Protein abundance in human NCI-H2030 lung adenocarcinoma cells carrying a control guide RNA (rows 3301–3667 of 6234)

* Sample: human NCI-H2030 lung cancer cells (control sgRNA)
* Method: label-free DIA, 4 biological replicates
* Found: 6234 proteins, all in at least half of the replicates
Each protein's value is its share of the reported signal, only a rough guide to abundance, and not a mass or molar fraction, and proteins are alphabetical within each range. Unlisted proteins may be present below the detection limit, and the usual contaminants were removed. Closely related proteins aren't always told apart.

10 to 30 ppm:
* ABCB8, Mitochondrial potassium channel ATP-binding subunit
* ABT1, Activator of basal transcription 1
* ACAP2, Arf-GAP with coiled-coil, ANK repeat and PH domain-containing protein 2
* ACTR1B, Beta-centractin
* ADAM10, Disintegrin and metalloproteinase domain-containing protein 10
* ADAM17, Disintegrin and metalloproteinase domain-containing protein 17
* ADAM9, Disintegrin and metalloproteinase domain-containing protein 9
* ADGRE5, Adhesion G protein-coupled receptor E5
* AFG2B, ATPase family gene 2 protein homolog B
* AHCYL1, S-adenosylhomocysteine hydrolase-like protein 1
* AKAP8L, A-kinase anchor protein 8-like
* AKT1, RAC-alpha serine/threonine-protein kinase
* AMFR, E3 ubiquitin-protein ligase AMFR
* ANAPC7, Anaphase-promoting complex subunit 7
* ANKFY1, Rabankyrin-5
* ANKHD1, Ankyrin repeat and KH domain-containing protein 1
* ANLN, Anillin
* ARFGAP2, ADP-ribosylation factor GTPase-activating protein 2
* ARFIP2, Arfaptin-2
* ARHGAP35, Rho GTPase-activating protein 35
* ARHGEF12, Rho guanine nucleotide exchange factor 12
* ARMC10, Armadillo repeat-containing protein 10
* ARMT1, Damage-control phosphatase ARMT1
* ATG3, Ubiquitin-like-conjugating enzyme ATG3
* ATP2B4, Plasma membrane calcium-transporting ATPase 4
* ATP6V1F, V-type proton ATPase subunit F
* AURKA, Aurora kinase A
* BAD, Bcl2-associated agonist of cell death
* BCAR1, Breast cancer anti-estrogen resistance protein 1
* BLOC1S1, Biogenesis of lysosome-related organelles complex 1 subunit 1
* BPNT2, Golgi-resident adenosine 3',5'-bisphosphate 3'-phosphatase
* BRAT1, Integrator complex assembly factor BRAT1
* BRD3, Bromodomain-containing protein 3
* BRI3BP, BRI3-binding protein
* BTAF1, TATA-binding protein-associated factor 172
* BUD13, BUD13 homolog
* C15orf40, UPF0235 protein C15orf40
* C8orf33, UPF0488 protein C8orf33
* CAAP1, Caspase activity and apoptosis inhibitor 1
* CARS2, Probable cysteine--tRNA ligase, mitochondrial
* CBL, E3 ubiquitin-protein ligase CBL
* CCDC127, Coiled-coil domain-containing protein 127
* CCNB1, G2/mitotic-specific cyclin-B1
* CDC16, Cell division cycle protein 16 homolog
* CDC23, Cell division cycle protein 23 homolog
* CDK5RAP2, CDK5 regulatory subunit-associated protein 2
* CENPC, Centromere protein C
* CEP170, Centrosomal protein of 170 kDa
* CFAP298, Cilia- and flagella-associated protein 298
* CFAP36, Cilia- and flagella-associated protein 36
* CHCHD5, Coiled-coil-helix-coiled-coil-helix domain-containing protein 5
* CHD9/CHD6/CHD8/…, Chromodomain-helicase-DNA-binding protein 9
* CLDN1, Claudin-1
* CLNS1A, Methylosome subunit pICln
* CMTR2, Cap-specific mRNA (nucleoside-2'-O-)-methyltransferase 2
* CNOT6L, CCR4-NOT transcription complex subunit 6-like
* COG8, Conserved oligomeric Golgi complex subunit 8
* COMMD3, COMM domain-containing protein 3
* COMMD4, COMM domain-containing protein 4
* COMMD6, COMM domain-containing protein 6
* COMMD8, COMM domain-containing protein 8
* COQ9, Ubiquinone biosynthesis protein COQ9, mitochondrial
* COX16, Cytochrome c oxidase assembly protein COX16 homolog, mitochondrial
* CPNE2, Copine-2
* CPPED1, Serine/threonine-protein phosphatase CPPED1
* CRYZL1, Quinone oxidoreductase-like protein 1
* CSNK1E, Casein kinase I isoform epsilon
* CTNNB1, Catenin beta-1
* CUL5, Cullin-5
* CWC15, Spliceosome-associated protein CWC15 homolog
* CWC22, Pre-mRNA-splicing factor CWC22 homolog
* CYP20A1, Cytochrome P450 20A1
* CYP51A1, Lanosterol 14-alpha demethylase
* CYSTM1, Cysteine-rich and transmembrane domain-containing protein 1
* CYTH1, Cytohesin-1
* DAXX, Death domain-associated protein 6
* DCAF8, DDB1- and CUL4-associated factor 8
* DCAKD, Dephospho-CoA kinase domain-containing protein
* DDI2, Protein DDI1 homolog 2
* DDX59, Probable ATP-dependent RNA helicase DDX59
* DERL2, Derlin-2
* DERPC, Decreased expression in renal and prostate cancer protein
* DHRS7B, Dehydrogenase/reductase SDR family member 7B
* DHX36, ATP-dependent DNA/RNA helicase DHX36
* DICER1, Endoribonuclease Dicer
* DNAJC1, DnaJ homolog subfamily C member 1
* DNAJC13, DnaJ homolog subfamily C member 13
* DNMBP, Dynamin-binding protein
* DOCK7, Dedicator of cytokinesis protein 7
* DPCD, Protein DPCD
* DTD1, D-aminoacyl-tRNA deacylase 1
* DUSP12, Dual specificity protein phosphatase 12
* DVL2, Segment polarity protein dishevelled homolog DVL-2
* ECE1, Endothelin-converting enzyme 1
* EDC3, Enhancer of mRNA-decapping protein 3
* EEA1, Early endosome antigen 1
* EEF2K, Eukaryotic elongation factor 2 kinase
* EGFR, Epidermal growth factor receptor
* EHBP1, EH domain-binding protein 1
* EIF2AK4, eIF-2-alpha kinase GCN2
* EIF4E2, Eukaryotic translation initiation factor 4E type 2
* EIPR1, EARP and GARP complex-interacting protein 1
* ELOVL1, Very long chain fatty acid elongase 1
* EML3, Echinoderm microtubule-associated protein-like 3
* ENOPH1, Enolase-phosphatase E1
* EOGT, EGF domain-specific O-linked N-acetylglucosamine transferase
* EPS15, Epidermal growth factor receptor substrate 15
* EXOC3, Exocyst complex component 3
* FAM169A, Soluble lamin-associated protein of 75 kDa
* FAM32A, Protein FAM32A
* FAM91A1, Protein FAM91A1
* FBXL18, F-box/LRR-repeat protein 18
* FBXO30, F-box only protein 30
* FCHO2, F-BAR domain only protein 2
* FKBP14, Peptidyl-prolyl cis-trans isomerase FKBP14
* FKBP5, Peptidyl-prolyl cis-trans isomerase FKBP5
* FMC1, Protein FMC1 homolog
* FNTB, Protein farnesyltransferase subunit beta
* FUCA2, Plasma alpha-L-fucosidase
* GABARAPL2, Gamma-aminobutyric acid receptor-associated protein-like 2
* GADD45GIP1, Large ribosomal subunit protein mL64
* GCDH, Glutaryl-CoA dehydrogenase, mitochondrial
* GEMIN4, Gem-associated protein 4
* GEMIN6, Gem-associated protein 6
* GFER, FAD-linked sulfhydryl oxidase ALR
* GFM2, Ribosome-releasing factor 2, mitochondrial
* GINS1, DNA replication complex GINS protein PSF1
* GLUD2, Glutamate dehydrogenase 2, mitochondrial
* GNA13, Guanine nucleotide-binding protein subunit alpha-13
* GNAQ, Guanine nucleotide-binding protein G(q) subunit alpha
* GOLM2, Protein GOLM2
* GOLT1B, Vesicle transport protein GOT1B
* GRAMD1B, Protein Aster-B
* GRK2, Beta-adrenergic receptor kinase 1
* GTF2A1, Transcription initiation factor IIA subunit 1
* GTF3C2, General transcription factor 3C polypeptide 2
* GTF3C3, General transcription factor 3C polypeptide 3
* HACL1, 2-hydroxyacyl-CoA lyase 1
* HGH1, Protein HGH1 homolog
* HIP1/HIP1R, Huntingtin-interacting protein 1
* HIRA, Protein HIRA
* HIRIP3, HIRA-interacting protein 3
* HLCS, Biotin--protein ligase
* HMGN2, Non-histone chromosomal protein HMG-17
* HMGN5, High mobility group nucleosome-binding domain-containing protein 5
* HMMR, Hyaluronan mediated motility receptor
* HSD17B8, (3R)-3-hydroxyacyl-CoA dehydrogenase
* HSF1, Heat shock factor protein 1
* HSP90AA4P, Putative heat shock protein HSP 90-alpha A4
* ILKAP, Integrin-linked kinase-associated serine/threonine phosphatase 2C
* INPPL1, Phosphatidylinositol 3,4,5-trisphosphate 5-phosphatase 2
* INTS14, Integrator complex subunit 14
* ISCA2, Iron-sulfur cluster assembly 2 homolog, mitochondrial
* IVNS1ABP, Influenza virus NS1A-binding protein
* JTB, Protein JTB
* KDELR1/KDELR2, ER lumen protein-retaining receptor 1
* KIAA0319, Dyslexia-associated protein KIAA0319
* KIF16B, Kinesin-like protein KIF16B
* KIF2C, Kinesin-like protein KIF2C
* KIF3B, Kinesin-like protein KIF3B
* KIF4A, Chromosome-associated kinesin KIF4A
* KPNA4, Importin subunit alpha-3
* KRAS, GTPase KRas
* KYAT3, Kynurenine--oxoglutarate transaminase 3
* L3HYPDH, Trans-3-hydroxy-L-proline dehydratase
* LETMD1, LETM1 domain-containing protein 1
* LOXL2, Lysyl oxidase homolog 2
* LRRC8A, Volume-regulated anion channel subunit LRRC8A
* LRRFIP2, Leucine-rich repeat flightless-interacting protein 2
* LRRIQ3, Leucine-rich repeat and IQ domain-containing protein 3
* LTN1, E3 ubiquitin-protein ligase listerin
* MAD1L1, Mitotic spindle assembly checkpoint protein MAD1
* MAIP1, m-AAA protease-interacting protein 1, mitochondrial
* MAP2K4, Dual specificity mitogen-activated protein kinase kinase 4
* MAPK14, Mitogen-activated protein kinase 14
* MAPK9, Mitogen-activated protein kinase 9
* MARK3/MARK2, MAP/microtubule affinity-regulating kinase 3
* MBD3, Methyl-CpG-binding domain protein 3
* MCAT, Malonyl-CoA-acyl carrier protein transacylase, mitochondrial
* MCEE, Methylmalonyl-CoA epimerase, mitochondrial
* MCU, Calcium uniporter protein, mitochondrial
* MED25, Mediator of RNA polymerase II transcription subunit 25
* METTL3, N(6)-adenosine-methyltransferase catalytic subunit METTL3
* MFN1, Mitofusin-1
* MGAT1, Alpha-1,3-mannosyl-glycoprotein 2-beta-N-acetylglucosaminyltransferase
* MICALL1, MICAL-like protein 1
* MIPEP, Mitochondrial intermediate peptidase
* MLF2, Myeloid leukemia factor 2
* MMAB, Corrinoid adenosyltransferase MMAB
* MNAT1, CDK-activating kinase assembly factor MAT1
* MON2, Protein MON2 homolog
* MRPS25, Small ribosomal subunit protein mS25
* MTMR6, Phosphatidylinositol-3,5-bisphosphate 3-phosphatase MTMR6
* MYPN, Myopalladin
* NAA20, N-alpha-acetyltransferase 20
* NADK2, NAD kinase 2, mitochondrial
* NAGLU, Alpha-N-acetylglucosaminidase
* NARS2, Asparaginyl-tRNA synthetase
* NELFA, Negative elongation factor A
* NFYC, Nuclear transcription factor Y subunit gamma
* NIPBL, Nipped-B-like protein
* NKAP, NF-kappa-B-activating protein
* NMI, N-myc-interactor
* NOM1, Nucleolar MIF4G domain-containing protein 1
* NOVA2, RNA-binding protein Nova-2
* NPTN, Neuroplastin
* NT5DC3, 5'-nucleotidase domain-containing protein 3
* NUDT4, Diphosphoinositol polyphosphate phosphohydrolase 2
* NUFIP2, FMR1-interacting protein NUFIP2
* NUMBL, Numb-like protein
* NXT2, NTF2-related export protein 2
* OARD1, ADP-ribose glycohydrolase OARD1
* OPA3, Optic atrophy 3 protein
* OSBPL2, Oxysterol-binding protein-related protein 2
* OSBPL3, Oxysterol-binding protein-related protein 3
* OSTC, Oligosaccharyltransferase complex subunit OSTC
* OTULIN, Ubiquitin thioesterase otulin
* PACS1, Phosphofurin acidic cluster sorting protein 1
* PARP2, Poly [ADP-ribose] polymerase 2
* PARP4, Protein mono-ADP-ribosyltransferase PARP4
* PCCA, Propionyl-CoA carboxylase alpha chain, mitochondrial
* PCID2, PCI domain-containing protein 2
* PDCD2L, Programmed cell death protein 2-like
* PDF, Peptide deformylase, mitochondrial
* PDRG1, p53 and DNA damage-regulated protein 1
* PDXDC1, Pyridoxal-dependent decarboxylase domain-containing protein 1
* PELP1, Proline-, glutamic acid- and leucine-rich protein 1
* PEX13, Peroxisomal membrane protein PEX13
* PHACTR4, Phosphatase and actin regulator 4
* PHF3, PHD finger protein 3
* PHF6, PHD finger protein 6
* PI4K2A, Phosphatidylinositol 4-kinase type 2-alpha
* PIGK, GPI-anchor transamidase
* PIGU, GPI-anchor transamidase component PIGU
* PIH1D1, PIH1 domain-containing protein 1
* PLIN2, Perilipin-2
* PNKP, Bifunctional polynucleotide phosphatase/kinase
* PODXL, Podocalyxin
* POLD2, DNA polymerase delta subunit 2
* POLD3, DNA polymerase delta subunit 3
* POLR1D, DNA-directed RNA polymerases I and III subunit RPAC2
* POLR1E, DNA-directed RNA polymerase I subunit RPA49
* POLR2J/POLR2J2/POLR2J3, DNA-directed RNA polymerase II subunit RPB11-a
* PPM1B/PPM1A, Protein phosphatase 1B
* PPP1R11, E3 ubiquitin-protein ligase PPP1R11
* PRKAB1, 5'-AMP-activated protein kinase subunit beta-1
* PRMT3, Protein arginine N-methyltransferase 3
* PRNP, Major prion protein
* PTDSS2, Phosphatidylserine synthase 2
* PTPRJ, Receptor-type tyrosine-protein phosphatase eta
* PTTG1IP, Pituitary tumor-transforming gene 1 protein-interacting protein
* PWP1, Periodic tryptophan protein 1 homolog
* RAB4B, Ras-related protein Rab-4B
* RAI14, Ankycorbin
* RAMAC, RNA guanine-N7 methyltransferase activating subunit
* RANBP10, Ran-binding protein 10
* RARS2, Probable arginine--tRNA ligase, mitochondrial
* RBM7, RNA-binding protein 7
* REEP6, Receptor expression-enhancing protein 6
* REL, Proto-oncogene c-Rel
* RETREG3, Reticulophagy regulator 3
* RFC1, Replication factor C subunit 1
* RIF1, Telomere-associated protein RIF1
* RIMOC1, RAB7A-interacting MON1-CCZ1 complex subunit 1
* RINT1, RAD50-interacting protein 1
* RNASEH2A, Ribonuclease H2 subunit A
* RPP25, Ribonuclease P protein subunit p25
* RPP38, Ribonuclease P protein subunit p38
* RPS6KA3, Ribosomal protein S6 kinase alpha-3
* RSF1, Remodeling and spacing factor 1
* RTCA, RNA 3'-terminal phosphate cyclase
* SBNO1, Protein strawberry notch homolog 1
* SCML2, Sex comb on midleg-like protein 2
* SCYL1, N-terminal kinase-like protein
* SCYL2, SCY1-like protein 2
* SDHD, Succinate dehydrogenase [ubiquinone] cytochrome b small subunit, mitochondrial
* SH2D4A, SH2 domain-containing protein 4A
* SH3PXD2B, SH3 and PX domain-containing protein 2B
* SIGMAR1, Sigma non-opioid intracellular receptor 1
* SLC25A19, Mitochondrial thiamine pyrophosphate carrier
* SLC26A2, Sulfate transporter
* SLC33A1, Acetyl-coenzyme A transporter 1
* SLC38A10, Solute carrier family 38 member 10
* SLC39A14, Metal cation symporter ZIP14
* SLC5A6, Sodium-dependent multivitamin transporter
* SLC6A6, Sodium- and chloride-dependent taurine transporter
* SLX9, Ribosome biogenesis protein SLX9 homolog
* SMAP2, Stromal membrane-associated protein 2
* SMARCA1, SWI/SNF-related matrix-associated actin-dependent regulator of chromatin subfamily A member 1
* SMURF1, E3 ubiquitin-protein ligase SMURF1
* SNUPN, Snurportin-1
* SORBS3, Vinexin
* SOX15, Transcription factor SOX-15
* SPATA20, Spermatogenesis-associated protein 20
* SPC24, Kinetochore protein Spc24
* SRBD1, S1 RNA-binding domain-containing protein 1
* STAT5B, Signal transducer and activator of transcription 5B
* STK24, Serine/threonine-protein kinase 24
* STRIP1, Striatin-interacting protein 1
* STX18, Syntaxin-18
* STX8, Syntaxin-8
* SUGP1, SURP and G-patch domain-containing protein 1
* SURF1, Surfeit locus protein 1
* SYNGR1, Synaptogyrin-1
* SYTL4, Synaptotagmin-like protein 4
* TACC2, Transforming acidic coiled-coil-containing protein 2
* TAF5, Transcription initiation factor TFIID subunit 5
* TAF7, Transcription initiation factor TFIID subunit 7
* TBC1D15, TBC1 domain family member 15
* TBC1D5, TBC1 domain family member 5
* TBP, TATA-box-binding protein
* TCF25, Ribosome quality control complex subunit TCF25
* TERF2IP, Telomeric repeat-binding factor 2-interacting protein 1
* TFB2M, Dimethyladenosine transferase 2, mitochondrial
* TFCP2, Alpha-globin transcription factor CP2
* THOC5, THO complex subunit 5
* THUMPD3, tRNA (guanine(6)-N(2))-methyltransferase THUMP3
* TIMM29, Mitochondrial import inner membrane translocase subunit Tim29
* TK1, Thymidine kinase, cytosolic
* TLN2, Talin-2
* TMA16, Translation machinery-associated protein 16
* TMED3, Transmembrane emp24 domain-containing protein 3
* TMEM237, Transmembrane protein 237
* TMEM87A, Transmembrane protein 87A
* TMEM9, Proton-transporting V-type ATPase complex assembly regulator TMEM9
* TMTC3, Protein O-mannosyl-transferase TMTC3
* TMX3, Protein disulfide-isomerase TMX3
* TMX4, Thioredoxin-related transmembrane protein 4
* TP53, Cellular tumor antigen p53
* TRABD, TraB domain-containing protein
* TRAPPC6B, Trafficking protein particle complex subunit 6B
* TRIM27, Zinc finger protein RFP
* TRUB1, Pseudouridylate synthase TRUB1
* TSEN15, tRNA-splicing endonuclease subunit Sen15
* TTC27, Tetratricopeptide repeat protein 27
* TTI1, TELO2-interacting protein 1 homolog
* TUBB3, Tubulin beta-3 chain
* TXNL4A, Thioredoxin-like protein 4A
* UBAC2, Ubiquitin-associated domain-containing protein 2
* UBE2C, Ubiquitin-conjugating enzyme E2 C
* UBE2J1, Ubiquitin-conjugating enzyme E2 J1
* UBE4A, Ubiquitin conjugation factor E4 A
* UBL7, Ubiquitin-like protein 7
* UBQLN1, Ubiquilin-1
* UBR2, E3 ubiquitin-protein ligase UBR2
* UCKL1, Uridine-cytidine kinase-like 1
* UEVLD, Ubiquitin-conjugating enzyme E2 variant 3
* UNC119B, Protein unc-119 homolog B
* UTP11, Probable U3 small nucleolar RNA-associated protein 11
* UTP25, U3 small nucleolar RNA-associated protein 25 homolog
* VMA22, Vacuolar ATPase assembly protein VMA22
* VPS18, Vacuolar protein sorting-associated protein 18 homolog
* VPS39, Vam6/Vps39-like protein
* WASHC4, WASH complex subunit 4
* WBP2, WW domain-binding protein 2
* WDR44, WD repeat-containing protein 44
* WDR74, WD repeat-containing protein 74
* WDR89, WD repeat-containing protein 89
* WDTC1, WD and tetratricopeptide repeats protein 1
* XPO4, Exportin-4
* YIF1B, Protein YIF1B
* YTHDC1, YTH domain-containing protein 1
* ZFYVE16, Zinc finger FYVE domain-containing protein 16
* ZNF512, Zinc finger protein 512
* ZNF593, Zinc finger protein 593
* ZNF598, E3 ubiquitin-protein ligase ZNF598
* ZW10, Centromere/kinetochore protein zw10 homolog